## Syne2, Nesprin-2 in Mus musculus [Q6ZWQ0] (entries 1 to 160 of 320)

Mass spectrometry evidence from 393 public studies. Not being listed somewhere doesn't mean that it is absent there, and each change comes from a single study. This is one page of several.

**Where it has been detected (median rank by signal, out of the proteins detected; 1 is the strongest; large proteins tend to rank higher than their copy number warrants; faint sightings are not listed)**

  B16-F10 cells	#13 of 7400 (1 study)
  embryo head	#20 of 7400 (1 study)
  B16 cells	#75 of 5600 (1 study)
  colon epithelium (Mus musculus with Citrobacter rodentium)	#120 of 6300 (1 study)
  MH22a cells	#130 of 6300 (1 study)
  cortical neurons (Mus musculus with West Nile virus)	#140 of 4800 (1 study)
  lung fibroblasts	#200 of 7100 (1 study)
  ML-1 cells	#260 of 7000 (1 study)
  rod photoreceptors	#100 of 1100 (1 study)
  cortical GFP-negative cells	#250 of 3900 (2 studies, 79 to 410)
  forebrain	#380 of 7600 (1 study)
  posterior presomitic mesoderm	#400 of 7400 (1 study)
  ovary	#440 of 6900 (2 studies, 160 to 720)
  alveolar type 2 cells	#350 of 3700 (1 study)
  LLC cells	#440 of 5500 (1 study)
  anterior presomitic mesoderm	#520 of 7500 (1 study)
  glomerular endothelial cells	#380 of 4000 (1 study)
  blood myeloid cells	#510 of 6000 (1 study)
  neocortex	#510 of 5100 (1 study)
  lung tumor	#510 of 5000 (2 studies, 210 to 800)
  somites	#670 of 7500 (1 study)
  E0771 cells	#630 of 6000 (1 study)
  olfactory bulb	#510 of 3600 (1 study)
  frontal cortex	#580 of 4200 (1 study)
  lung neutrophils	#610 of 4000 (2 studies, 490 to 720)
  IMG microglial cells	#900 of 8100 (1 study)
  cone photoreceptors	#330 of 1100 (1 study)
  bone marrow neutrophils	#640 of 4000 (3 studies, 410 to 1400)
  cardiac outflow tract	#810 of 6200 (1 study)
  fetal liver HSPCs	#630 of 3800 (1 study)
  podocytes	#800 of 5500 (2 studies, 640 to 960)
  cortical astrocytes	#870 of 6500 (1 study)
  mesangial cells	#680 of 3500 (1 study)
  diaphragm	#910 of 6100 (1 study)
  cancer-associated fibroblasts	#900 of 5500 (1 study)
  alveolar macrophages	#770 of 4000 (1 study)
  testis	#880 of 5200 (9 studies, middle half 370 to 1300)
  lung	#960 of 5800 (17 studies, middle half 580 to 2300)
  NSC-34 cells	#1000 of 6300 (1 study)
  back skin	#780 of 3600 (1 study)
  Paneth cells	#890 of 4600 (1 study)
  Paneth cells (Mus musculus with Salmonella enterica)	#890 of 4600 (1 study)
  osteoclasts	#770 of 3400 (1 study)
  glomeruli	#1300 of 9700 (1 study)
  distal colon	#1000 of 6000 (1 study)
  bone marrow-derived macrophages (Mus musculus with Mycobacterium avium)	#630 of 2100 (1 study)
  sperm	#930 of 4600 (2 studies, 590 to 1300)
  MutuDC cells	#1100 of 6400 (1 study)
  lung adenocarcinoma cells	#1100 of 5500 (1 study)
  cortical projection neurons	#560 of 1400 (1 study)
  pancreatic epithelial cells	#1100 of 5400 (1 study)
  head	#1100 of 5800 (1 study)
  left atrium	#1100 of 5500 (1 study)
  proximal colon	#1200 of 5900 (1 study)
  Purkinje cells	#800 of 2600 (1 study)
  C2C12 myotubes	#1200 of 5300 (2 studies, 670 to 1600)
  colon epithelial cells	#1100 of 4700 (5 studies, 49 to 2400)
  thoracic aorta	#1400 of 7900 (1 study)
  visceral adipose tissue	#1500 of 8700 (1 study)
  Y1 cells	#960 of 3400 (1 study)
  skin	#850 of 2600 (3 studies, 560 to 1700)
  cardiac endothelial cells	#780 of 2100 (1 study)
  ileum	#1300 of 6100 (1 study)
  right ventricle	#1200 of 5000 (2 studies)
  MIN6 cells	#1600 of 8300 (1 study)
  left ventricle	#1200 of 4900 (3 studies, 1200 to 3000)
  subcutaneous adipose tissue	#1700 of 8700 (1 study)
  heart infarct border zone	#960 of 2900 (1 study)
  round spermatids	#1400 of 6100 (2 studies, 1200 to 1600)
  spermatogonia	#1400 of 5900 (2 studies, 1200 to 1600)
  KP-1 cells	#1100 of 3600 (1 study)
  fibroblasts	#1500 of 6400 (2 studies, 890 to 2000)
  LM3 cells	#1400 of 5800 (1 study)
  gastric epithelial cells	#1300 of 4400 (1 study)
  EpH4 cells	#810 of 1800 (1 study)
  kidney	#1500 of 5700 (19 studies, middle half 820 to 2000)
  circle of Willis	#1200 of 4000 (1 study)
  B cells	#1600 of 6800 (2 studies, 120 to 3200)
  spinal cord stem cell cultures	#1400 of 4900 (1 study)
  KPK cells	#1200 of 3700 (1 study)
  neural stem cells	#1700 of 6500 (2 studies, 1600 to 1800)
  C2C12 cells	#1800 of 7200 (1 study)
  naive CD4+ T cells	#1300 of 3800 (3 studies, 1200 to 1500)
  embryonic cerebral cortex	#1700 of 6200 (2 studies, 1600 to 1800)
  3T3-L1 adipocytes	#1200 of 3000 (1 study)
  Neuro-2a cells	#1800 of 6900 (3 studies, 1400 to 2200)
  inhibitory forebrain neurons	#1400 of 3800 (1 study)
  morula	#840 of 1400 (1 study)
  retina	#1700 of 5300 (8 studies, middle half 1600 to 1800)
  Th17 cells	#1900 of 6000 (1 study)
  pancreatic cancer cells	#2000 of 7100 (1 study)
  ventral tegmental area	#1000 of 1700 (1 study)
  granulosa cells	#1400 of 3200 (1 study)
  glomerulus	#1800 of 5100 (2 studies, 960 to 2600)
  pancreas	#2100 of 7400 (2 studies, 1000 to 3200)
  N9 microglia	#2000 of 6300 (1 study)
  mIMCD-3 cells	#1800 of 5100 (2 studies, 470 to 3100)
  MEF cells	#1800 of 5100 (1 study)
  cortical cultures	#1300 of 2700 (2 studies, 640 to 2000)
  muscle	#1500 of 3500 (1 study)
  NIH-3T3 cells	#1800 of 5300 (6 studies, 780 to 3100)
  embryonic fibroblasts	#2000 of 6400 (17 studies, middle half 1100 to 2700)
  bone marrow pro/pre-B cells	#1700 of 4200 (1 study)
  quadriceps muscle	#1700 of 4200 (2 studies, 230 to 3200)
  cardiomyocytes	#2000 of 5800 (2 studies, 2000 to 2100)
  forearm bone	#2200 of 6400 (1 study)
  bone marrow monocytes	#1700 of 4100 (1 study)
  bone marrow-derived macrophages	#2100 of 5700 (4 studies, 610 to 2500)
  iKras PDAC cells	#2000 of 5100 (1 study)
  intestine	#2400 of 7600 (3 studies, 2200 to 2900)
  femur	#2200 of 6200 (1 study)
  cerebral cortex	#2200 of 6600 (5 studies, 640 to 4400)
  primary myoblasts	#1800 of 4100 (1 study)
  pelvis	#2200 of 6100 (1 study)
  liver sinusoidal endothelial cells	#2300 of 6500 (1 study)
  hepatocytes	#2500 of 7600 (3 studies, 2000 to 5200)
  cortical neurons	#2200 of 5800 (6 studies, 150 to 3500)
  intestinal epithelial cells	#2500 of 7300 (1 study)
  muscle stem cells	#2200 of 5900 (2 studies, 1100 to 3300)
  spinal cord macrophages	#2700 of 8400 (1 study)
  triceps brachii muscle	#1300 of 2000 (1 study)
  hepatoma cells	#2700 of 8600 (1 study)
  spermatocytes	#2500 of 7000 (1 study)
  retinal progenitor cells	#2100 of 4700 (1 study)
  paw skin	#2500 of 6900 (2 studies, 2400 to 2600)
  epididymal white adipose tissue	#2200 of 5500 (4 studies, 1300 to 3300)
  heart left ventricle	#2100 of 4600 (4 studies, 1300 to 2600)
  leukemia stem cells	#2400 of 6100 (2 studies, 2300 to 2500)
  full-grown oocytes	#1400 of 2200 (1 study)
  calvaria	#2100 of 4600 (1 study)
  aorta	#2100 of 4600 (2 studies, 1700 to 2500)
  mast cells	#2500 of 6600 (1 study)
  cortical cultures (Mus musculus with Human alphaherpesvirus 1)	#2000 of 4100 (1 study)
  embryonic stem cells	#2300 of 5500 (14 studies, middle half 2100 to 3900)
  submandibular gland	#1900 of 3900 (1 study)
  naive CD8+ T cells	#2200 of 4700 (2 studies, 1500 to 2900)
  sublingual gland	#2000 of 3900 (1 study)
  Hepa 1-6 cells	#2800 of 7800 (1 study)
  kidney glomerulus	#3000 of 8800 (1 study)
  cecum	#2100 of 4200 (1 study)
  tail tendon	#1500 of 2300 (1 study)
  liver	#2500 of 5800 (33 studies, middle half 1800 to 3300)
  natural killer cells	#2200 of 4600 (1 study)
  dorsal root ganglion	#3100 of 8800 (2 studies, 2900 to 3200)
  spleen	#2700 of 7000 (10 studies, middle half 1400 to 3400)
  neural retina	#2600 of 6200 (2 studies, 2000 to 3200)
  brain endothelial cells	#2400 of 4900 (4 studies, 1300 to 3000)
  heart	#2300 of 4800 (14 studies, middle half 1700 to 3000)
  CD4+ T cells	#2900 of 7200 (4 studies, 2200 to 3500)
  synovial fluid cells	#1900 of 3100 (1 study)
  forepaw	#2000 of 3500 (1 study)
  soleus muscle	#2400 of 4900 (4 studies, 2100 to 3000)
  colon	#2200 of 3900 (9 studies, middle half 1500 to 2600)
  T cells	#2700 of 6100 (3 studies, 1200 to 4100)
  reprogrammed hepatocytes	#2200 of 3800 (1 study)
  splenic red pulp macrophages	#2800 of 6400 (1 study)
  right atrium	#2600 of 5500 (2 studies, 1500 to 3700)
  brown adipose tissue	#2600 of 5300 (6 studies, 280 to 3600)
  embryo	#2700 of 5700 (1 study)
  blood progenitor cells	#3200 of 8300 (1 study)